# Peptidylglycine alpha-amidating monooxygenase (PAM) in Canis lupus

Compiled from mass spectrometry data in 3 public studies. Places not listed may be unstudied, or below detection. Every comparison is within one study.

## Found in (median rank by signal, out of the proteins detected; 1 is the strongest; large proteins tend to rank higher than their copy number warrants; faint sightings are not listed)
cerebrospinal fluid — no. 190 of 1000 (1 study)
bone — no. 68 of 110 (1 study)
endothelial colony-forming cells — no. 4800 of 7200 (1 study)

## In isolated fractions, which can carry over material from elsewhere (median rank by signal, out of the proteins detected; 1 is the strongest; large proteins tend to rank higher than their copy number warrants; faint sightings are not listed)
cerebrospinal fluid, depleted of abundant proteins — no. 130 of 1100 (1 study)
cerebrospinal fluid, SEC fraction 5 — no. 190 of 1200 (1 study)
cerebrospinal fluid, SEC fraction 4 — no. 190 of 1100 (1 study)
cerebrospinal fluid, extracellular vesicles — no. 280 of 1300 (1 study)

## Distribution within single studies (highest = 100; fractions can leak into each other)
fractions of cerebrospinal fluid: depleted of abundant proteins 100, whole 63, SEC fraction 4 55, SEC fraction 5 43, down to extracellular vesicles 31

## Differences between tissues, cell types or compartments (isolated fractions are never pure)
SEC fraction 3 (EV-enriched) vs intact CSF [pooled cerebrospinal fluid from dogs]: 1.9× lower (n=3)
SEC fraction 3 vs SEC fraction 4 [pooled cerebrospinal fluid from dogs]: 2.2× lower (n=3)